## TG 20:4_32:0

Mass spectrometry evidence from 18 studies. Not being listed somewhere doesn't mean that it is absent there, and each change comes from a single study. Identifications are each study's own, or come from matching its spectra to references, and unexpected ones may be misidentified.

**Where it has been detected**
* blood plasma (Homo sapiens) | 4 studies
* liver (Mus musculus) | 2 studies
* blood serum (Homo sapiens) | 1 study
* adipose stem cells (Homo sapiens) | 1 study
* umbilical cord blood plasma (Homo sapiens) | 1 study
* MCF-7 cells (Homo sapiens) | 1 study
* T-47D cells (Homo sapiens) | 1 study
* feces (Homo sapiens) | 1 study
* A549 cells (Homo sapiens) | 1 study
* T3M4 cells (Homo sapiens) | 1 study
* bone marrow-derived macrophages (Mus musculus) | 1 study
* liver tumor (Mus musculus) | 1 study
* blood plasma (Mus musculus) | 1 study
* white adipose tissue (Myotis lucifugus) | 1 study
* liver (Rattus norvegicus) | 1 study

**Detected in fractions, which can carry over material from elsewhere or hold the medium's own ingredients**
* SH-SY5Y cells, endolysosomes (Homo sapiens) | 1 study

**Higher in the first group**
* plasma of mice bearing A375 human melanoma xenografts | long-chain triglyceride ketogenic diet vs control diet | 2.9x (n=11)
* plasma of mice bearing A375 human melanoma xenografts | LCT-MCT ketogenic diet vs control diet | 2.4x (n=10)
* plasma of mice bearing WM3000 human melanoma xenografts | long-chain triglyceride ketogenic diet vs control diet | 4.8x (n=12)
* plasma of mice bearing WM3000 human melanoma xenografts | LCT-MCT ketogenic diet vs control diet | 5.5x (n=12); this study has 2 more such comparisons
* bone marrow-derived macrophages from male C57BL/6J mice | acetylated LDL preload vs untreated | 24x (n=4)
* bone marrow-derived macrophages from male C57BL/6J mice | TLR2 ligand (48 h) vs untreated | 1.5x (n=4)
* bone marrow-derived macrophages from male C57BL/6J mice | TLR3 ligand (48 h) vs untreated | 28x (n=4)
* bone marrow-derived macrophages from male C57BL/6J mice | TLR4 ligand (48 h) vs untreated | 74x (n=4); this study has 6 more such comparisons
* bone marrow-derived macrophages differentiated in culture from C57BL/6J mice | TLR2 ligand (24 h) vs untreated | 1.8x (n=4)
* bone marrow-derived macrophages differentiated in culture from C57BL/6J mice | TLR3 ligand (24 h) vs untreated | 3.2x (n=4)
* bone marrow-derived macrophages differentiated in culture from C57BL/6J mice | TLR4 ligand (24 h) vs untreated | 3.2x (n=4)
* bone marrow-derived macrophages differentiated in culture from C57BL/6J mice | TLR7 ligand (24 h) vs untreated | 2.1x (n=4); this study has 6 more such comparisons
* bone marrow-derived macrophages from C57BL/6J mice | TLR2 ligand (48 h) vs untreated | 1.8x (n=4)
* bone marrow-derived macrophages from C57BL/6J mice | TLR3 ligand (48 h) vs untreated | 35x (n=4)
* bone marrow-derived macrophages from C57BL/6J mice | TLR4 ligand (48 h) vs untreated | 33x (n=4)
* bone marrow-derived macrophages from C57BL/6J mice | TLR7 ligand (48 h) vs untreated | 14x (n=4)
* bone marrow-derived macrophages from C57BL/6J mice | TLR9 ligand (48 h) vs untreated | 3.8x (n=4)
* bone marrow-derived macrophages from C57BL/6J mice, wild-type | interferon-beta vs untreated | 2.3x (n=4)
* bone marrow-derived macrophages from C57BL/6J mice, wild-type | interferon-gamma vs untreated | 1.8x (n=4)
* bone marrow-derived macrophages from C57BL/6J mice, wild-type | TLR3 ligand vs untreated | 13x (n=4)
* bone marrow-derived macrophages from C57BL/6J mice, wild-type | TLR4 ligand vs untreated | 8.9x (n=4); this study has 2 more such comparisons
* liver of adult male C57BL/6N mice | high fat diet vs control diet, both PBS injected | 8.2x (n=4)
* hepatocellular carcinoma tumor tissue of adult male C57BL/6N mice vs liver of adult male C57BL/6N mice | tumor vs adjacent liver, high fat diet with diethylnitrosamine | 2.9x (n=4)
* human MCF-7 breast cancer cells | giredestrant (2 days) vs DMSO | 1.7x (n=4)
* human MCF-7 breast cancer cells | giredestrant (7 days) vs DMSO | 3.6x (n=4)
* human MCF-7 breast cancer cells | giredestrant (14 days) vs DMSO | 3.2x (n=4)
* human MCF-7 breast cancer cells | giredestrant (1 nM, 7 days) vs DMSO | 4.5x (n=4)
* human MCF-7 breast cancer cells | palbociclib (200 nM, 7 days) vs DMSO | 2.3x (n=4)
* human MCF-7 breast cancer cells | giredestrant plus palbociclib (7 days) vs DMSO | 14x (n=4)
* human T-47D breast cancer cells | giredestrant (1 nM, 7 days) vs DMSO | 2.4x (n=4)
* human T-47D breast cancer cells | giredestrant plus palbociclib (7 days) vs DMSO | 3.2x (n=4)